Angiogenin (ANG), Macaca mulatta

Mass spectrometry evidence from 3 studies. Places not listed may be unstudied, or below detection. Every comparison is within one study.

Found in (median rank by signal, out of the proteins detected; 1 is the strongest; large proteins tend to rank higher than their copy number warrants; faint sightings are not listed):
- cerebrospinal fluid  #140 of 750 (1 study)
- seminal plasma  #410 of 1600 (1 study)

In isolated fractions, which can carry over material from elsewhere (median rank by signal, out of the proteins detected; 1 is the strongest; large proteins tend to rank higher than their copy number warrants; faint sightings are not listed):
- amniotic fluid, depleted of abundant proteins  #140 of 1300 (1 study)

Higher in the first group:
- albumin-depleted amniotic fluid from pregnant rhesus macaques; gestation day 135 vs day 85: 1.5-fold (n=7)